# Chaetomium thermophilum CTHT_0054430 – RNA helicase

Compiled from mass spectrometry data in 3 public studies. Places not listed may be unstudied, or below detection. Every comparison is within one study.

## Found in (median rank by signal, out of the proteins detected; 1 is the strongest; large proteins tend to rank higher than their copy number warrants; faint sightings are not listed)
mycelium  no. 1600 of 3700 (1 study)
cultured cells  no. 2200 of 5000 (1 study)

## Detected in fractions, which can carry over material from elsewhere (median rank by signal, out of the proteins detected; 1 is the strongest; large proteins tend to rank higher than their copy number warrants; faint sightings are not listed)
cultured cells, high-molecular-weight SEC fractions  no. 760 of 3000 (1 study)